**Rho1 guanine nucleotide exchange factor TUS1 (TUS1) in Saccharomyces cerevisiae**

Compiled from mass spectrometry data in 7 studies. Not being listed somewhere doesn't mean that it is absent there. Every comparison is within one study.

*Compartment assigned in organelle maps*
plasma membrane; yeast cells

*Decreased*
2 h recovery vs YPE growth, wild type — Saccharomyces cerevisiae cells — 1.6-fold (n=3)

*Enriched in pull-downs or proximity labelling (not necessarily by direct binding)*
eGFP-Atg8 pull-down (wild-type Ede1) vs untagged control — anti-GFP pull-downs from rapamycin-treated Saccharomyces cerevisiae cells — 61-fold (n=4)
eGFP-Atg8 pull-down (Ede1 AIM mutant) vs untagged control — anti-GFP pull-downs from rapamycin-treated Saccharomyces cerevisiae cells — 69-fold (n=4)
eGFP-Atg8 pull-down vs untagged control — anti-GFP pull-downs from rapamycin-treated Saccharomyces cerevisiae cells — 11-fold (n=4)

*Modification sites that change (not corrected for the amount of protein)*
S126 phosphorylation (Q06412): rapamycin for 1 h vs untreated, in npr1 deletion cells — Saccharomyces cerevisiae cells grown in synthetic dextrose complete medium — 1.9-fold lower (n=3)
S126 phosphorylation (Q06412): nitrogen starvation vs exponential growth, wild type — Saccharomyces cerevisiae wild-type cells grown in synthetic dextrose complete medium — 1.6-fold higher (n=6)
S135 phosphorylation (Q06412): 8 days of starvation vs exponential growth, both untreated — Saccharomyces cerevisiae cells grown in SD medium — quantified only in day 8 untreated (n=3)
S27 phosphorylation (Q06412): starvation vs exponential growth — Saccharomyces cerevisiae BY4741 cells — 1.9-fold lower (n=2)
T13 phosphorylation (Q06412): nitrogen starvation vs exponential growth, wild type — Saccharomyces cerevisiae wild-type cells grown in synthetic dextrose complete medium — 1.5-fold lower (n=6)